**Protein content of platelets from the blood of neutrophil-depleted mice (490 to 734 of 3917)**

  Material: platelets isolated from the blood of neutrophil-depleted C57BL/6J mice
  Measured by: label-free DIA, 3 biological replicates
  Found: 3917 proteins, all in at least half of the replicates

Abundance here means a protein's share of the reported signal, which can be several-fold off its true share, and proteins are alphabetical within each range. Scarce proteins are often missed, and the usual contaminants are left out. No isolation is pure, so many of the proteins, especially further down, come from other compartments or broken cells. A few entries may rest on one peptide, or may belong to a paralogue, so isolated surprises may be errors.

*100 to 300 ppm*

| Gene name | Description | Usual location |
| --- | --- | --- |
| Aars1 | Alanine--tRNA ligase, cytoplasmic | cytoplasm and nucleus |
| Abhd16a | Phosphatidylserine lipase ABHD16A | membrane |
| Abi1 | Abl interactor 1 | cytoplasm and nucleus |
| Acaa1a | 3-ketoacyl-CoA thiolase A, peroxisomal | peroxisome |
| Acads | Short-chain specific acyl-CoA dehydrogenase, mitochondrial | mitochondrion |
| Acadvl | Very long-chain specific acyl-CoA dehydrogenase, mitochondrial | mitochondrion |
| Acly | ATP-citrate synthase | cytoplasm and cytosol |
| Aco1 | Cytoplasmic aconitate hydratase | cytoplasm and cytosol |
| Adh5 | Alcohol dehydrogenase class-3 | cytoplasm |
| Aldh18a1 | Delta-1-pyrroline-5-carboxylate synthase | mitochondrion |
| Aldh1a1 | Aldehyde dehydrogenase 1A1 | cytoplasm and cytosol |
| Angpt1 | Angiopoietin-1 | secreted |
| Anxa3 | Annexin A3 |  |
| Ap1b1 | AP-1 complex subunit beta-1 | cytoplasmic vesicle and clathrin-coated vesicle membrane |
| Ap1g1 | AP-1 complex subunit gamma-1 | Golgi and cytoplasmic vesicle |
| Ap1m1 | AP-1 complex subunit mu-1 | Golgi and cytoplasmic vesicle |
| Ap2a2 | AP-2 complex subunit alpha-2 | cell membrane and membrane |
| Ap3b1 | AP-3 complex subunit beta-1 | cytoplasmic vesicle and clathrin-coated vesicle membrane |
| Apoh | Beta-2-glycoprotein 1 | secreted |
| Arhgap1 | Rho GTPase-activating protein 1 | cytoplasm |
| Arhgap18 | Rho GTPase-activating protein 18 | cytoplasm |
| Arpc1a | Actin-related protein 2/3 complex subunit 1A | cytoplasm and cytoskeleton |
| Arpc5l | Actin-related protein 2/3 complex subunit 5-like protein | cytoplasm and cytoskeleton |
| Arrb1 | Beta-arrestin-1 | cytoplasm and nucleus |
| Arrb2 | Beta-arrestin-2 | cytoplasm and nucleus |
| Asap1 | Arf-GAP with SH3 domain, ANK repeat and PH domain-containing protein 1 | cytoplasm and membrane |
| Atp1a1 | Sodium/potassium-transporting ATPase subunit alpha-1 | cell membrane and basolateral cell membrane |
| Atp5me | ATP synthase F(0) complex subunit e, mitochondrial | mitochondrion |
| Atp5mj | ATP synthase F(0) complex subunit j, mitochondrial | mitochondrion |
| Atp5pb | ATP synthase peripheral stalk subunit b, mitochondrial | mitochondrion |
| Atp6v0a1 | V-type proton ATPase 116 kDa subunit a 1 | cytoplasmic vesicle and clathrin-coated vesicle membrane |
| Atp6v1b2 | V-type proton ATPase subunit B, brain isoform | apical cell membrane and melanosome |
| Banf1 | Barrier-to-autointegration factor | nucleus and chromosome |
| Bcat2 | Branched-chain-amino-acid aminotransferase, mitochondrial | mitochondrion |
| Bcl2l1 | Bcl-2-like protein 1 | mitochondrion and nucleus |
| Bzw1 | eIF5-mimic protein 2 |  |
| C3 | Complement C3 | secreted and cell surface |
| C8g | Complement component C8 gamma chain | secreted and target cell membrane |
| Cacybp | Calcyclin-binding protein | nucleus and cytoplasm |
| Calu | Calumenin | endoplasmic reticulum and Golgi |
| Cand1 | Cullin-associated NEDD8-dissociated protein 1 | cytoplasm and nucleus |
| Cap2 | Adenylyl cyclase-associated protein 2 | cell membrane |
| Capn1 | Calpain-1 catalytic subunit | cytoplasm and cell membrane |
| Cavin1 | Caveolae-associated protein 1 | membrane and caveola |
| Cct2 | T-complex protein 1 subunit beta | cytoplasm |
| Clic4 | Chloride intracellular channel protein 4 | cytoplasm and cytoskeleton |
| Clint1 | Clathrin interactor 1 | cytoplasm and perinuclear region |
| Clta | Clathrin light chain A | cytoplasmic vesicle membrane and membrane |
| Cndp2 | Cytosolic non-specific dipeptidase | cytoplasm |
| Cnp | 2',3'-cyclic-nucleotide 3'-phosphodiesterase | membrane and melanosome |
| Copa | Coatomer subunit alpha | cytoplasm and Golgi |
| Cox5b | Cytochrome c oxidase subunit 5B, mitochondrial | mitochondrion |
| Cox6b1 | Cytochrome c oxidase subunit 6B1 | mitochondrion |
| Cox6c | Cytochrome c oxidase subunit 6C | mitochondrion |
| Cox7c | Cytochrome c oxidase subunit 7C, mitochondrial | mitochondrion |
| Cpt2 | Carnitine O-palmitoyltransferase 2, mitochondrial | mitochondrion |
| Csk | Tyrosine-protein kinase CSK | cytoplasm and cell membrane |
| Csrp1 | Cysteine and glycine-rich protein 1 | nucleus |
| Ctsd | Cathepsin D | lysosome and melanosome |
| Daam1 | Disheveled-associated activator of morphogenesis 1 | cytoplasm and cytoskeleton |
| Decr1 | 2,4-dienoyl-CoA reductase [(3E)-enoyl-CoA-producing], mitochondrial | mitochondrion |
| Diaph1 | Protein diaphanous homolog 1 | cell membrane and cell projection |
| Dld | Dihydrolipoyl dehydrogenase, mitochondrial | mitochondrion and nucleus |
| Dnm3 | Dynamin-3 | cytoplasm and cytoskeleton |
| Eef2 | Elongation factor 2 | cytoplasm and nucleus |
| Eif2s2 | Eukaryotic translation initiation factor 2 subunit 2 | cytoplasm and cytosol |
| Eif2s3y | Eukaryotic translation initiation factor 2 subunit 3, Y-linked |  |
| Eif3b | Eukaryotic translation initiation factor 3 subunit B | cytoplasm and stress granule |
| Eif3f | Eukaryotic translation initiation factor 3 subunit F | cytoplasm |
| Eno3 | Beta-enolase | cytoplasm |
| Epb41 | Protein 4.1 | nucleus and cytoplasm |
| Ephb4 | Ephrin type-B receptor 4 | cell membrane |
| Eprs1 | Bifunctional glutamate/proline--tRNA ligase | cytoplasm and cytosol |
| Esd | S-formylglutathione hydrolase | cytoplasm and cytoplasmic vesicle |
| Esyt1 | Extended synaptotagmin-1 | endoplasmic reticulum and cell membrane |
| Etf1 | Eukaryotic peptide chain release factor subunit 1 | cytoplasm |
| Fhl3 | Four and a half LIM domains protein 3 | nucleus and cytoplasm |
| Fkbp4 | Peptidyl-prolyl cis-trans isomerase FKBP4 | cytoplasm and cytosol |
| Fn1 | Fibronectin | secreted and extracellular space |
| Gclm | Glutamate--cysteine ligase regulatory subunit |  |
| Glo1 | Lactoylglutathione lyase |  |
| Glud1 | Glutamate dehydrogenase 1, mitochondrial | mitochondrion and endoplasmic reticulum |
| Gmfg | Glia maturation factor gamma |  |
| Gmpr | GMP reductase 1 |  |
| Gnai2 | Guanine nucleotide-binding protein G(i) subunit alpha-2 | cytoplasm and cytoskeleton |
| Gnas | Guanine nucleotide-binding protein G(s) subunit alpha isoforms short | cell membrane |
| Got1 | Aspartate aminotransferase, cytoplasmic | cytoplasm |
| Gpr150 | Probable G-protein coupled receptor 150 | cell membrane |
| Gstp1 | Glutathione S-transferase P 1 | cytoplasm and mitochondrion |
| Gyg1 | Glycogenin-1 | cytoplasm and nucleus |
| Hars1 | Histidine--tRNA ligase, cytoplasmic | cytoplasm |
| Hexa | Beta-hexosaminidase subunit alpha | lysosome |
| Hm13 | Signal peptide peptidase | endoplasmic reticulum and membrane |
| Hrg | Histidine-rich glycoprotein | secreted |
| Hspa9 | Stress-70 protein, mitochondrial | mitochondrion and nucleus |
| Iars1 | Isoleucine--tRNA ligase, cytoplasmic | cytoplasm and cytosol |
| Idh3g | Isocitrate dehydrogenase [NAD] subunit gamma 1, mitochondrial | mitochondrion |
| Ifitm3 | Interferon-induced transmembrane protein 3 | cell membrane and late endosome membrane |
| Igsf10 | Immunoglobulin superfamily member 10 | secreted |
| Inf2 | Inverted formin-2 | cytoplasm and perinuclear region |
| Ist1 | IST1 homolog | cytoplasmic vesicle and cytoplasm |
| Isyna1 | Inositol-3-phosphate synthase 1 | cytoplasm |
| Itga5 | Integrin alpha-5 | cell membrane and cell junction |
| Itgal | Integrin alpha-L | cell membrane |
| Itgb2 | Integrin beta-2 | cell membrane and membrane raft |
| Kars1 | Lysine--tRNA ligase | cytoplasm and cytosol |
| Kpnb1 | Importin subunit beta-1 | cytoplasm and nucleus |
| Lrrfip2 | Leucine-rich repeat flightless-interacting protein 2 |  |
| Lsm4 | U6 snRNA-associated Sm-like protein LSm4 | nucleus |
| Ltbp1 | Latent-transforming growth factor beta-binding protein 1 | secreted and extracellular space |
| Ly6g6c | Lymphocyte antigen 6 complex locus protein G6c | cell membrane |
| Metap2 | Methionine aminopeptidase 2 | cytoplasm |
| Mpp1 | 55 kDa erythrocyte membrane protein | cell membrane and cell projection |
| Mtatp8 | ATP synthase F(0) complex subunit 8 | mitochondrion |
| Mtco2 | Cytochrome c oxidase subunit 2 | mitochondrion |
| Mthfd1 | C-1-tetrahydrofolate synthase, cytoplasmic | cytoplasm |
| Mtpn | Myotrophin | cytoplasm and nucleus |
| Mvp | Major vault protein | cytoplasm and nucleus |
| Myh11 | Myosin-11 | melanosome and cytoplasm |
| Myl7 | Myosin regulatory light chain 2, atrial isoform |  |
| Nars1 | Asparagine--tRNA ligase, cytoplasmic | cytoplasm |
| Nckap1 | Nck-associated protein 1 | cell membrane and cell projection |
| Ndufa13 | NADH dehydrogenase [ubiquinone] 1 alpha subcomplex subunit 13 | mitochondrion and nucleus |
| Ndufa4 | Cytochrome c oxidase subunit NDUFA4 | mitochondrion |
| Ndufb1 | NADH dehydrogenase [ubiquinone] 1 beta subcomplex subunit 1 | mitochondrion |
| Ndufb5 | NADH dehydrogenase [ubiquinone] 1 beta subcomplex subunit 5, mitochondrial | mitochondrion |
| Ndufs1 | NADH-ubiquinone oxidoreductase 75 kDa subunit, mitochondrial | mitochondrion |
| Npepps | Puromycin-sensitive aminopeptidase | cytoplasm and cytosol |
| Nptn | Neuroplastin | cell membrane and postsynaptic density |
| Nsfl1c | NSFL1 cofactor p47 | nucleus and Golgi |
| Nt5c | 5'(3')-deoxyribonucleotidase, cytosolic type | cytoplasm |
| Nt5c3a | Cytosolic 5'-nucleotidase 3A | cytoplasm |
| Nutf2 | Nuclear transport factor 2 | cytoplasm and cytosol |
| Oxct1 | Succinyl-CoA:3-ketoacid coenzyme A transferase 1, mitochondrial | mitochondrion |
| Pafah1b2 | Platelet-activating factor acetylhydrolase IB subunit alpha2 | cytoplasm |
| Pak2 | Serine/threonine-protein kinase PAK 2 | cytoplasm and nucleus |
| Park7 | Parkinson disease protein 7 homolog | cell membrane and cytoplasm |
| Pck2 | Phosphoenolpyruvate carboxykinase [GTP], mitochondrial | mitochondrion |
| Pcp4l1 | Purkinje cell protein 4-like protein 1 |  |
| Pdia4 | Protein disulfide-isomerase A4 | endoplasmic reticulum and melanosome |
| Pdlim5 | PDZ and LIM domain protein 5 | postsynaptic density and presynapse |
| Pecam1 | Platelet endothelial cell adhesion molecule | cell membrane and membrane raft |
| Pfdn2 | Prefoldin subunit 2 | nucleus and cytoplasm |
| Pgm2 | Phosphopentomutase | cytoplasm and cytosol |
| Pip4k2a | Phosphatidylinositol 5-phosphate 4-kinase type-2 alpha | cell membrane and nucleus |
| Pitpna | Phosphatidylinositol transfer protein alpha isoform | cytoplasm and nucleus |
| Plekho2 | Pleckstrin homology domain-containing family O member 2 |  |
| Ppa1 | Inorganic pyrophosphatase | cytoplasm |
| Ppid | Peptidyl-prolyl cis-trans isomerase D | cytoplasm and nucleus |
| Ppp1r7 | Protein phosphatase 1 regulatory subunit 7 | nucleus |
| Ppp6c | Serine/threonine-protein phosphatase 6 catalytic subunit | mitochondrion and cytoplasm |
| Prkar1a | cAMP-dependent protein kinase type I-alpha regulatory subunit | cell membrane |
| Prkcsh | Glucosidase 2 subunit beta | endoplasmic reticulum |
| Psma5 | Proteasome subunit alpha type-5 | cytoplasm and nucleus |
| Psmb6 | Proteasome subunit beta type-6 | cytoplasm and nucleus |
| Psmb7 | Proteasome subunit beta type-7 | cytoplasm and nucleus |
| Psmd11 | 26S proteasome non-ATPase regulatory subunit 11 |  |
| Psmd13 | 26S proteasome non-ATPase regulatory subunit 13 |  |
| Psmd4 | 26S proteasome non-ATPase regulatory subunit 4 |  |
| Psmd5 | 26S proteasome non-ATPase regulatory subunit 5 |  |
| Ptgs1 | Prostaglandin G/H synthase 1 | microsome membrane and endoplasmic reticulum |
| Ptpa | Serine/threonine-protein phosphatase 2A activator | cytoplasm and nucleus |
| Ptpn1 | Tyrosine-protein phosphatase non-receptor type 1 | endoplasmic reticulum |
| Pttg1ip | Pituitary tumor-transforming gene 1 protein-interacting protein | cell membrane and cytoplasm |
| Pygl | Glycogen phosphorylase, liver form | cytoplasm and cytosol |
| Rab18 | Ras-related protein Rab-18 | endoplasmic reticulum and Golgi |
| Rab21 | Ras-related protein Rab-21 | endoplasmic reticulum and Golgi |
| Rabif | Guanine nucleotide exchange factor MSS4 |  |
| Rad23a | UV excision repair protein RAD23 homolog A | nucleus |
| Rars1 | Arginine--tRNA ligase, cytoplasmic | cytoplasm and cytosol |
| Rbpms2 | RNA-binding protein with multiple splicing 2 | cytoplasm and nucleus |
| Rimoc1 | RAB7A-interacting MON1-CCZ1 complex subunit 1 | cytoplasm and cytosol |
| Rnh1 | Ribonuclease inhibitor | cytoplasm and nucleus |
| Rock2 | Rho-associated protein kinase 2 | cytoplasm and cell membrane |
| Rpl11 | Large ribosomal subunit protein uL5 | nucleus and nucleolus |
| Rpl12 | Large ribosomal subunit protein uL11 | cytoplasm |
| Rpl27a | Large ribosomal subunit protein uL15 | cytoplasm |
| Rpn2 | Dolichyl-diphosphooligosaccharide--protein glycosyltransferase subunit 2 | endoplasmic reticulum |
| Rps11 | Small ribosomal subunit protein uS17 | cytoplasm and nucleus |
| Rps25 | Small ribosomal subunit protein eS25 | cytoplasm |
| S100a13 | Protein S100-A13 | cytoplasm and secreted |
| Saa1 | Serum amyloid A-1 protein | secreted |
| Sacm1l | Phosphatidylinositol-3-phosphatase SAC1 | endoplasmic reticulum and Golgi |
| Sars1 | Serine--tRNA ligase, cytoplasmic | cytoplasm and nucleus |
| Sdha | Succinate dehydrogenase [ubiquinone] flavoprotein subunit, mitochondrial | mitochondrion |
| Sdhb | Succinate dehydrogenase [ubiquinone] iron-sulfur subunit, mitochondrial | mitochondrion |
| Sec13 | Protein SEC13 homolog | cytoplasmic vesicle and copii-coated vesicle membrane |
| Sec61b | Protein transport protein Sec61 subunit beta | endoplasmic reticulum |
| Selenbp1 | Methanethiol oxidase | nucleus and cytoplasm |
| Sema4b | Semaphorin-4B | membrane |
| Septin2 | Septin-2 | cytoplasm and cytoskeleton |
| Serpina1d | Alpha-1-antitrypsin 1-4 | secreted |
| Serpinb6 | Serpin B6 | cytoplasm |
| Sfxn1 | Sideroflexin-1 | mitochondrion |
| Sh3bgrl | Adapter Sh3bgrl | cytoplasm and cytosol |
| Sh3bgrl2 | SH3 domain-binding glutamic acid-rich-like protein 2 | nucleus |
| Slc25a11 | Mitochondrial 2-oxoglutarate/malate carrier protein | mitochondrion |
| Snap23 | Synaptosomal-associated protein 23 | cell membrane and synapse |
| Sod1 | Superoxide dismutase [Cu-Zn] | cytoplasm and nucleus |
| Spcs1 | Signal peptidase complex subunit 1 | endoplasmic reticulum |
| Spcs3 | Signal peptidase complex subunit 3 | endoplasmic reticulum |
| Sptb | Spectrin beta chain, erythrocytic | cytoplasm and cytoskeleton |
| Srm | Spermidine synthase |  |
| Ssr3 | Translocon-associated protein subunit gamma | endoplasmic reticulum |
| St13 | Hsc70-interacting protein | cytoplasm |
| Stat3 | Signal transducer and activator of transcription 3 | cytoplasm and nucleus |
| Stip1 | Stress-induced-phosphoprotein 1 | cytoplasm and nucleus |
| Stk24 | Serine/threonine-protein kinase 24 | cytoplasm and nucleus |
| Stt3a | Dolichyl-diphosphooligosaccharide--protein glycosyltransferase subunit STT3A | endoplasmic reticulum |
| Stx11 | Syntaxin-11 | membrane and Golgi |
| Sucla2 | Succinate--CoA ligase [ADP-forming] subunit beta, mitochondrial | mitochondrion |
| Tacc1 | Transforming acidic coiled-coil-containing protein 1 | cytoplasm and nucleus |
| Tapbp | Tapasin | endoplasmic reticulum |
| Tbca | Tubulin-specific chaperone A | cytoplasm and cytoskeleton |
| Tgfb1i1 | Transforming growth factor beta-1-induced transcript 1 protein | cell junction and focal adhesion |
| Thop1 | Thimet oligopeptidase | cytoplasm |
| Tjp2 | Tight junction protein 2 | cell junction and adherens junction |
| Tmed5 | Transmembrane emp24 domain-containing protein 5 | endoplasmic reticulum and Golgi |
| Tmem123 | Porimin | membrane |
| Tmem258 | Dolichyl-diphosphooligosaccharide--protein glycosyltransferase subunit TMEM258 | membrane and endoplasmic reticulum |
| Tmx3 | Protein disulfide-isomerase TMX3 | endoplasmic reticulum |
| Tomm70 | Mitochondrial import receptor subunit TOM70 | mitochondrion |
| Tpd52l2 | Tumor protein D54 |  |
| Tpm2 | Tropomyosin beta chain | cytoplasm and cytoskeleton |
| Tpp1 | Tripeptidyl-peptidase 1 | lysosome and melanosome |
| Tpt1 | Translationally-controlled tumor protein | cytoplasm |
| Trappc3 | Trafficking protein particle complex subunit 3 | Golgi and endoplasmic reticulum |
| Trpc3 | Short transient receptor potential channel 3 | cell membrane |
| Txnrd1 | Thioredoxin reductase 1, cytoplasmic | cytoplasm |
| Ube2l3 | Ubiquitin-conjugating enzyme E2 L3 | nucleus and cytoplasm |
| Uqcr10 | Cytochrome b-c1 complex subunit 9 | mitochondrion |
| Uqcrc1 | Cytochrome b-c1 complex subunit 1, mitochondrial | mitochondrion |
| Uqcrc2 | Cytochrome b-c1 complex subunit 2, mitochondrial | mitochondrion |
| Uqcrfs1 | Cytochrome b-c1 complex subunit Rieske, mitochondrial | mitochondrion |
| Usp14 | Ubiquitin carboxyl-terminal hydrolase 14 | cytoplasm and cell membrane |
| Vapa | Vesicle-associated membrane protein-associated protein A | endoplasmic reticulum and cell membrane |
| Vav1 | Proto-oncogene vav |  |
| Vps26b | Vacuolar protein sorting-associated protein 26B | cytoplasm and membrane |
| Vps28 | Vacuolar protein sorting-associated protein 28 homolog | cell membrane and late endosome membrane |
| Vtn | Vitronectin | secreted and extracellular space |
| Vwa5a | von Willebrand factor A domain-containing protein 5A |  |
| Was | Actin nucleation-promoting factor WAS | cytoplasm and cytoskeleton |
| Xpnpep1 | Xaa-Pro aminopeptidase 1 | cytoplasm and cytosol |
| Ykt6 | Synaptobrevin homolog YKT6 | cytoplasm and cytosol |
| Ywhab | 14-3-3 protein beta/alpha | cytoplasm and melanosome |